## Tb927.9.13740, ADP-ribosylation factor, putative in Trypanosoma brucei [Tb927.9.13740:mRNA-p1]

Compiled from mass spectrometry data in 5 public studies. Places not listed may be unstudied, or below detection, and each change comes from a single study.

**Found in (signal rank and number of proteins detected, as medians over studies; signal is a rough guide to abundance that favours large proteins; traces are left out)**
• cultured cells: no. 160 of 3600 (3 studies, 83 to 210)
• bloodstream form: no. 180 of 3900 (1 study)

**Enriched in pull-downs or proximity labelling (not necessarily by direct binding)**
• TbVPS23 pull-down vs untagged control pull-down — anti-GFP pull-downs from cryomilled Trypanosoma brucei cells — 5x (n=2)